## TGGT1_218780, phosphoserine transaminase, Toxoplasma gondii

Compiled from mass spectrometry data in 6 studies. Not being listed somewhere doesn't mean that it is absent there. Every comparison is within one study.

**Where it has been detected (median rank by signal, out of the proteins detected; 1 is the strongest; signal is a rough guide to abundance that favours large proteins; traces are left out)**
- tachyzoites; #190 of 4400 (3 studies, 180 to 330)
- cultured cells; #270 of 2600 (1 study)

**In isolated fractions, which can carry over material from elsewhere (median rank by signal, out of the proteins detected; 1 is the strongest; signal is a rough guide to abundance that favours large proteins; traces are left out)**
- tachyzoites, secreted proteins; #120 of 610 (1 study)
- tachyzoites, vesicle-depleted supernatant; #140 of 510 (1 study)

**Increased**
- cultured human cells | Toxoplasma gondii infection vs uninfected | quantified only in infected (n=6)